## MSMEG_4391 acyl-CoA dehydrogenase-family protein, Mycolicibacterium smegmatis

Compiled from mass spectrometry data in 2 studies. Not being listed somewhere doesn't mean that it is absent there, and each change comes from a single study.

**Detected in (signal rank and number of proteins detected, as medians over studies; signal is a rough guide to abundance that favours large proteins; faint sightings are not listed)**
- cultured cells	no. 1600 of 3700 (2 studies, 1300 to 2000)

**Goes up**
- Mycolicibacterium smegmatis wild-type cells grown to mid-log phase in 7H9 medium | riboflavin supplementation vs none | 1.5× (n=3)

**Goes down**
- Mycolicibacterium smegmatis MC2 155 cultures grown in 7H9 medium | heat shock 45 °C for 3 h vs 37 °C, wild type | 6.5× (n=3)